## ABHD14B AB hydrolase-1 domain-containing protein, Cavia porcellus

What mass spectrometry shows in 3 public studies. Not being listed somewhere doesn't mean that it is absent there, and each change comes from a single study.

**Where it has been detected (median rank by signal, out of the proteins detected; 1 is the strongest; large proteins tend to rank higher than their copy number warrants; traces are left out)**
* cochlea	rank 390 of 1300 (1 study)
* retina	rank 1100 of 6600 (1 study)
* sclera	rank 1200 of 6100 (1 study)
* choroid	rank 1500 of 6700 (1 study)

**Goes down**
* left ventricle free wall of guinea pig hearts | aortic constriction plus isoproterenol heart failure vs sham control | 1.4x (n=4)